**MMP1634 (UPF0033 domain-containing protein), Methanococcus maripaludis**

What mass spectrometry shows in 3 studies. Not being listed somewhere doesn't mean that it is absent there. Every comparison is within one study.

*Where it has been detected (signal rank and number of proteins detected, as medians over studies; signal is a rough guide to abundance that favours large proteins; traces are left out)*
  cultured cells: #120 of 730 (3 studies, 100 to 370)
  cultured cells (Methanococcus maripaludis with Desulfovibrio vulgaris): #560 of 3000 (1 study)

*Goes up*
  syntrophic coculture of Methanococcus maripaludis and Desulfovibrio vulgaris | HR2 coculture sample 1000 vs ancestral coculture | 1.6-fold (n=5)